Glycine max TATA-binding protein interacting (TIP20) domain-containing protein (LOC100816200)

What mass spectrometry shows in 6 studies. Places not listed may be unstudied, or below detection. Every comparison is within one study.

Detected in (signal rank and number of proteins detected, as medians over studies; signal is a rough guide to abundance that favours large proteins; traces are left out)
root [no. 620 of 5500 (1 study)]
miso (microbial community with Glycine max) [no. 310 of 1200 (1 study)]
tofu [no. 480 of 1300 (1 study)]
radicle [no. 920 of 3100 (1 study)]
seed [no. 1000 of 3500 (1 study)]
alternative protein food [no. 1200 of 4300 (1 study)]
leaf [no. 3200 of 7200 (1 study)]